== RTS1 – Serine/threonine-protein phosphatase 2A 56 kDa regulatory subunit delta isoform, Saccharomyces cerevisiae ==

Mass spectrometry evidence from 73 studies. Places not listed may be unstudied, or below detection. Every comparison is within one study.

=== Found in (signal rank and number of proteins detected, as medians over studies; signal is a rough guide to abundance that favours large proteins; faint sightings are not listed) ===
cultured cells | rank 1300 of 3400 (64 studies, middle half 1100 to 1700)
meiotic cells | rank 1600 of 2600 (1 study)

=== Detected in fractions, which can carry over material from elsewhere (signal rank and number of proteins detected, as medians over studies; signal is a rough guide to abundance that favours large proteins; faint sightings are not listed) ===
cultured cells, crude membranes | rank 320 of 3500 (1 study)
cultured cells, ER membranes, Rtn1 immunoisolation | rank 290 of 2300 (1 study)
cultured cells, ER membranes, Elo3 immunoisolation | rank 400 of 2100 (1 study)
cultured cells, carbonate-washed membranes | rank 480 of 2900 (1 study)
cultured cells, chromatin | rank 670 of 4000 (1 study)
cultured cells, insoluble fraction | rank 840 of 3300 (1 study)
cultured cells, 78,000 g pellet | rank 780 of 2800 (1 study)

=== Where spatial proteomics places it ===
cytosol | yeast cells

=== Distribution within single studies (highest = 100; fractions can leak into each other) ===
fractions of cultured cells: crude membranes 100, carbonate-washed membranes 79, whole 52, ER membranes, Rtn1 immunoisolation 51

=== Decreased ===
Zeocin vs untreated, in wild-type cells, in chromatin fraction of alpha-factor G1-arrested Saccharomyces cerevisiae cells: 1.3x (n=3)

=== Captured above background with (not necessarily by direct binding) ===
Sgo1-6His-3Flag pull-down vs untagged control, in affinity purifications of Sgo1-6His-3Flag from Saccharomyces cerevisiae cells arrested in benomyl vs affinity purifications from Saccharomyces cerevisiae cells arrested in benomyl: quantified only in wild-type Sgo1 (n=3)
His-Hsc82 pull-down vs untagged strain pull-down, in cobalt-affinity pull-downs from UV-irradiated Saccharomyces cerevisiae W303 cells: 2.2x (n=3)
Sgo1-FLAG pull-down vs untagged control, in anti-FLAG pull-downs of Sgo1-6His-3FLAG from benomyl-arrested Saccharomyces cerevisiae cells vs anti-FLAG pull-downs of untagged Sgo1 from benomyl-arrested Saccharomyces cerevisiae cells: 5.2x (n=5)
Tom6 wild-type trap-peptide pull-down vs cysteine-blocked control beads, in pull-downs with peptide-coupled SulfoLink beads from cytosolic fractions of Saccharomyces cerevisiae grown on glycerol medium: 2.8x (n=3)

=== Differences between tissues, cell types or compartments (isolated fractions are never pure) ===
pellet vs supernatant fraction, unstressed, in high-speed sedimentation fractions of cross-linked lysate of Saccharomyces cerevisiae cells expressing Myc-tagged Tpk3: 1.9x higher (n=3)
Elo3-isolated ER membranes vs whole cell lysate, in Saccharomyces cerevisiae cells expressing Elo3 bait grown in SCD complete medium: 1.5x higher (n=3)
Rtn1-isolated ER membranes vs whole cell lysate, in Saccharomyces cerevisiae cells expressing Rtn1 bait grown in SCD complete medium: 1.7x higher (n=3)

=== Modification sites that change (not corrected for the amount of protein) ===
S114 phosphorylation (P38903): nocodazole mitotic arrest (90 min) vs early S-phase (30 min) after release from G1, in W303 Saccharomyces cerevisiae cells synchronized in G1 with alpha factor and released: 1.6x higher (n=3)
S236 phosphorylation (P38903): 8 days of starvation vs exponential growth, both untreated, in Saccharomyces cerevisiae cells grown in SD medium: 2.6x higher (n=3)
S236 phosphorylation (P38903): starvation vs exponential growth, in Saccharomyces cerevisiae BY4741 cells: 4.3x higher (n=2)
S263 phosphorylation (P38903): 8 days of starvation vs exponential growth, both untreated, in Saccharomyces cerevisiae cells grown in SD medium: 2x higher (n=3)
S263 and/or S264 phosphorylation (P38903): Ppz1 overexpression vs wild type, 240 min in galactose, in Saccharomyces cerevisiae BY4741 and GAL1-PPZ1 strain cells grown on raffinose and shifted to galactose: 6.6x lower (n=4)
T242 phosphorylation (P38903): nitrogen starvation vs exponential growth, wild type, in Saccharomyces cerevisiae wild-type cells grown in synthetic dextrose complete medium: 1.7x lower (n=6)
T242 phosphorylation (P38903): starvation vs exponential growth, in Saccharomyces cerevisiae BY4741 cells: 2x higher (n=2)
T244 phosphorylation (P38903): nitrogen starvation vs exponential growth, wild type, in Saccharomyces cerevisiae wild-type cells grown in synthetic dextrose complete medium: 1.5x lower (n=6)
T257 phosphorylation (P38903): 8 days of starvation vs exponential growth, both untreated, in Saccharomyces cerevisiae cells grown in SD medium: 10x lower (n=3)
T257 phosphorylation (P38903): heat shock vs exponential growth, both untreated, in Saccharomyces cerevisiae cells grown in SD medium: 2.7x lower (n=3)
T257 phosphorylation (P38903): nitrogen starvation vs exponential growth, wild type, in Saccharomyces cerevisiae wild-type cells grown in synthetic dextrose complete medium: 2.2x lower (n=6)
T257 phosphorylation (P38903): starvation vs exponential growth, in Saccharomyces cerevisiae BY4741 cells: quantified only in Exponential (n=2)
T272 phosphorylation (P38903): 8 days of starvation vs exponential growth, both untreated, in Saccharomyces cerevisiae cells grown in SD medium: 18x higher (n=3)